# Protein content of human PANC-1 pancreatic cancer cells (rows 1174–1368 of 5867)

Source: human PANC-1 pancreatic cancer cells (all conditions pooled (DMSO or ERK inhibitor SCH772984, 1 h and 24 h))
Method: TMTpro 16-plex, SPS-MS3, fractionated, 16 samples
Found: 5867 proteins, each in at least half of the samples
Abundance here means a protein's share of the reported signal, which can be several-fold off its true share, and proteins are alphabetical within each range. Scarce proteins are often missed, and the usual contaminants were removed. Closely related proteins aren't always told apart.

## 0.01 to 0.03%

| gene | description |
| --- | --- |
| ACYP1 | Acylphosphatase-1 |
| ADK | Adenosine kinase |
| ADNP | Activity-dependent neuroprotector homeobox protein |
| AFAP1L2 | Actin filament-associated protein 1-like 2 |
| ALDH4A1 | Delta-1-pyrroline-5-carboxylate dehydrogenase, mitochondrial |
| ALYREF | THO complex subunit 4 |
| AP1B1 | AP-1 complex subunit beta-1 |
| ARFGAP1 | ADP-ribosylation factor GTPase-activating protein 1 |
| ARFGEF2 | Brefeldin A-inhibited guanine nucleotide-exchange protein 2 |
| ARHGAP17 | Rho GTPase-activating protein 17 |
| ARHGEF1 | Rho guanine nucleotide exchange factor 1 |
| ARL8B | ADP-ribosylation factor-like protein 8B |
| ARMT1 | Damage-control phosphatase ARMT1 |
| ARPC1B | Actin-related protein 2/3 complex subunit 1B |
| ASCC3 | Activating signal cointegrator 1 complex subunit 3 |
| ATAD3B | ATPase family AAA domain-containing protein 3B |
| ATG3 | Ubiquitin-like-conjugating enzyme ATG3 |
| BIRC6 | Dual E2 ubiquitin-conjugating enzyme/E3 ubiquitin-protein ligase BIRC6 |
| BRIX1 | Ribosome biogenesis protein BRX1 homolog |
| BZW1 | eIF5-mimic protein 2 |
| C11orf54 | Ester hydrolase C11orf54 |
| C9orf78 | Splicing factor C9orf78 |
| CAB39 | Calcium-binding protein 39 |
| CAPNS1 | Calpain small subunit 1 |
| CBL | E3 ubiquitin-protein ligase CBL |
| CCDC88A | Girdin |
| CCNB1 | G2/mitotic-specific cyclin-B1 |
| CDK11B | Cyclin-dependent kinase 11B |
| CDK5RAP3 | CDK5 regulatory subunit-associated protein 3 |
| CDKN2AIP | CDKN2A-interacting protein |
| CEBPZ | CCAAT/enhancer-binding protein zeta |
| CELF1 | CUGBP Elav-like family member 1 |
| CES1 | Liver carboxylesterase 1 |
| CHMP4B | Charged multivesicular body protein 4b |
| CIT | Citron Rho-interacting kinase |
| CLUH | Clustered mitochondria protein homolog |
| COPS3 | COP9 signalosome complex subunit 3 |
| COPS5 | COP9 signalosome complex subunit 5 |
| COPS6 | COP9 signalosome complex subunit 6 |
| CPSF6 | Cleavage and polyadenylation specificity factor subunit 6 |
| CRABP2 | Cellular retinoic acid-binding protein 2 |
| CRKL | Crk-like protein |
| CRYZ | Quinone oxidoreductase |
| CUL1 | Cullin-1 |
| CYC1 | Cytochrome c1, heme protein, mitochondrial |
| CZIB | CXXC motif containing zinc binding protein |
| DCPS | m7GpppX diphosphatase |
| DDX41 | Probable ATP-dependent RNA helicase DDX41 |
| DEK | Protein DEK |
| DHCR7 | 7-dehydrocholesterol reductase |
| DHX37 | Probable ATP-dependent RNA helicase DHX37 |
| DIDO1 | Death-inducer obliterator 1 |
| DNAJB6 | DnaJ homolog subfamily B member 6 |
| DNAJC2 | DnaJ homolog subfamily C member 2 |
| DNM2 | Dynamin-2 |
| DNMBP | Dynamin-binding protein |
| DNPEP | Aspartyl aminopeptidase |
| DTYMK | Thymidylate kinase |
| EHBP1L1 | EH domain-binding protein 1-like protein 1 |
| EIF2B3 | Translation initiation factor eIF2B subunit gamma |
| ELP1 | Elongator complex protein 1 |
| EPS15 | Epidermal growth factor receptor substrate 15 |
| EPS15L1 | Epidermal growth factor receptor substrate 15-like 1 |
| ERRFI1 | ERBB receptor feedback inhibitor 1 |
| ESYT2 | Extended synaptotagmin-2 |
| EXOC2 | Exocyst complex component 2 |
| EXOC5 | Exocyst complex component 5 |
| FAM162A | Protein FAM162A |
| FAM50A | Protein FAM50A |
| FTH1 | Ferritin heavy chain |
| FUBP3 | Far upstream element-binding protein 3 |
| FUS | RNA-binding protein FUS |
| GHITM | Growth hormone-inducible transmembrane protein |
| GIGYF2 | GRB10-interacting GYF protein 2 |
| GNAS | Guanine nucleotide-binding protein G(s) subunit alpha isoforms XLas |
| GNPNAT1 | Glucosamine 6-phosphate N-acetyltransferase |
| GORASP2 | Golgi reassembly-stacking protein 2 |
| GPKOW | G-patch domain and KOW motifs-containing protein |
| GRB2 | Growth factor receptor-bound protein 2 |
| GRHPR | Glyoxylate reductase/hydroxypyruvate reductase |
| GRWD1 | Glutamate-rich WD repeat-containing protein 1 |
| GSS | Glutathione synthetase |
| H2AZ2/H2AZ1 | Histone H2A.V |
| HDAC1 | Histone deacetylase 1 |
| HIBADH | 3-hydroxyisobutyrate dehydrogenase, mitochondrial |
| HLA-A | HLA class I histocompatibility antigen, A alpha chain |
| HLTF | Helicase-like transcription factor |
| HSPBP1 | Hsp70-binding protein 1 |
| HSPG2 | Basement membrane-specific heparan sulfate proteoglycan core protein |
| IGF2BP2 | Insulin-like growth factor 2 mRNA-binding protein 2 |
| INTS1 | Integrator complex subunit 1 |
| ITPRID2 | Protein ITPRID2 |
| KDM1A | Lysine-specific histone demethylase 1A |
| KDM3B | Lysine-specific demethylase 3B |
| KLC2 | Kinesin light chain 2 |
| KNOP1 | Lysine-rich nucleolar protein 1 |
| L1CAM | Neural cell adhesion molecule L1 |
| LAMB1 | Laminin subunit beta-1 |
| LPCAT2 | Lysophosphatidylcholine acyltransferase 2 |
| LRBA | Lipopolysaccharide-responsive and beige-like anchor protein |
| LUC7L2 | Putative RNA-binding protein Luc7-like 2 |
| LUZP1 | Leucine zipper protein 1 |
| MAP2K3 | Dual specificity mitogen-activated protein kinase kinase 3 |
| MAP7D1 | MAP7 domain-containing protein 1 |
| MAPK1 | Mitogen-activated protein kinase 1 |
| ME2 | NAD-dependent malic enzyme, mitochondrial |
| MED29 | Mediator of RNA polymerase II transcription subunit 29 |
| METTL1 | tRNA (guanine-N(7)-)-methyltransferase |
| MKI67 | Proliferation marker protein Ki-67 |
| MLEC | Malectin |
| MRPS25 | Small ribosomal subunit protein mS25 |
| MRPS6 | Small ribosomal subunit protein bS6m |
| MRTO4 | mRNA turnover protein 4 homolog |
| MTA2 | Metastasis-associated protein MTA2 |
| MTPN | Myotrophin |
| MYO1E | Unconventional myosin-Ie |
| MYO5A | Unconventional myosin-Va |
| NAA50 | N-alpha-acetyltransferase 50 |
| NCAPG | Condensin complex subunit 3 |
| NDUFAB1 | Acyl carrier protein, mitochondrial |
| NDUFV1 | NADH dehydrogenase [ubiquinone] flavoprotein 1, mitochondrial |
| NHERF1 | Na(+)/H(+) exchange regulatory cofactor NHE-RF1 |
| NHLRC2 | NHL repeat-containing protein 2 |
| NID1 | Nidogen-1 |
| NIPSNAP2 | Protein NipSnap homolog 2 |
| NOC2L | Nucleolar complex protein 2 homolog |
| NUCB1 | Nucleobindin-1 |
| NUCB2 | Nucleobindin-2 |
| NUCKS1 | Nuclear ubiquitous casein and cyclin-dependent kinase substrate 1 |
| NUDCD1 | NudC domain-containing protein 1 |
| NUP160 | Nuclear pore complex protein Nup160 |
| NUP188 | Nucleoporin NUP188 |
| NXN | Nucleoredoxin |
| OCIAD1 | OCIA domain-containing protein 1 |
| OGT | UDP-N-acetylglucosamine--peptide N-acetylglucosaminyltransferase 110 kDa subunit |
| OSBP | Oxysterol-binding protein 1 |
| PDS5B | Sister chromatid cohesion protein PDS5 homolog B |
| PFKL | ATP-dependent 6-phosphofructokinase, liver type |
| PHB2 | Prohibitin-2 |
| PHPT1 | 14 kDa phosphohistidine phosphatase |
| PITPNA | Phosphatidylinositol transfer protein alpha isoform |
| PLRG1 | Pleiotropic regulator 1 |
| POGLUT3 | Protein O-glucosyltransferase 3 |
| PPCS | Phosphopantothenate--cysteine ligase |
| PPFIBP1 | Liprin-beta-1 |
| PPWD1 | Peptidylprolyl isomerase domain and WD repeat-containing protein 1 |
| PRMT3 | Protein arginine N-methyltransferase 3 |
| PSMB4 | Proteasome subunit beta type-4 |
| PSMD5 | 26S proteasome non-ATPase regulatory subunit 5 |
| PTMS | Parathymosin |
| PTTG1IP | Pituitary tumor-transforming gene 1 protein-interacting protein |
| QNG1 | Queuosine 5'-phosphate N-glycosylase/hydrolase |
| RAB3GAP1 | Rab3 GTPase-activating protein catalytic subunit |
| RAB5C | Ras-related protein Rab-5C |
| RAC1/RAC3 | Ras-related C3 botulinum toxin substrate 1 |
| RANBP3 | Ran-binding protein 3 |
| RBM15 | RNA-binding protein 15 |
| RCC1 | Regulator of chromosome condensation |
| REEP5 | Receptor expression-enhancing protein 5 |
| REXO2 | Oligoribonuclease, mitochondrial |
| RHOG | Rho-related GTP-binding protein RhoG |
| RMDN1 | Regulator of microtubule dynamics protein 1 |
| RNF40 | E3 ubiquitin-protein ligase BRE1B |
| RPA3 | Replication protein A 14 kDa subunit |
| RPL34 | Large ribosomal subunit protein eL34 |
| RPS18 | Small ribosomal subunit protein uS13 |
| RSF1 | Remodeling and spacing factor 1 |
| SDHB | Succinate dehydrogenase [ubiquinone] iron-sulfur subunit, mitochondrial |
| SEC22B | Vesicle-trafficking protein SEC22b |
| SERPINE1 | Plasminogen activator inhibitor 1 |
| SF3A3 | Splicing factor 3A subunit 3 |
| SGTA | Small glutamine-rich tetratricopeptide repeat-containing protein alpha |
| SMG1 | Serine/threonine-protein kinase SMG1 |
| SON | Protein SON |
| SPCS3 | Signal peptidase complex subunit 3 |
| SRPRA | Signal recognition particle receptor subunit alpha |
| STAT5B | Signal transducer and activator of transcription 5B |
| SUPV3L1 | ATP-dependent RNA helicase SUPV3L1, mitochondrial |
| THOC1 | THO complex subunit 1 |
| THOC6 | THO complex subunit 6 |
| TIMM23/TIMM23B | Mitochondrial import inner membrane translocase subunit Tim23 |
| TMED9 | Transmembrane emp24 domain-containing protein 9 |
| TSNAX | Translin-associated protein X |
| U2SURP | U2 snRNP-associated SURP motif-containing protein |
| UBAP2 | Ubiquitin-associated protein 2 |
| UBE2I | SUMO-conjugating enzyme UBC9 |
| UBQLN4 | Ubiquilin-4 |
| USP15 | Ubiquitin carboxyl-terminal hydrolase 15 |
| USP47 | Ubiquitin carboxyl-terminal hydrolase 47 |
| VAPB | Vesicle-associated membrane protein-associated protein B/C |
| WAPL | Wings apart-like protein homolog |
| WDR11 | WD repeat-containing protein 11 |
| WDR44 | WD repeat-containing protein 44 |
| WDR75 | WD repeat-containing protein 75 |
| ZNHIT6 | Box C/D snoRNA protein 1 |